== Oryza sativa Eukaryotic translation initiation factor 3 subunit A (P0684C01.5-1) ==

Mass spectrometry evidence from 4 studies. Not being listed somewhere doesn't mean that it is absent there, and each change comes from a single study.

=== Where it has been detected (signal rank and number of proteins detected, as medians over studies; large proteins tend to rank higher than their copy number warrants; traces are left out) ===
* seed  rank 610 of 6000 (1 study)
* leaf  rank 1600 of 7800 (3 studies, 940 to 4900)

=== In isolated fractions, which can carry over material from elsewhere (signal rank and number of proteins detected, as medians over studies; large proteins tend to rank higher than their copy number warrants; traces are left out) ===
* leaf, plasma membrane  rank 110 of 2000 (1 study)
* etiolated seedling, plasma membrane  rank 350 of 1500 (1 study)

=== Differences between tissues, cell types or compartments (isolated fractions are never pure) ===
* seed vs leaf — Oryza sativa — 2× higher (n=3)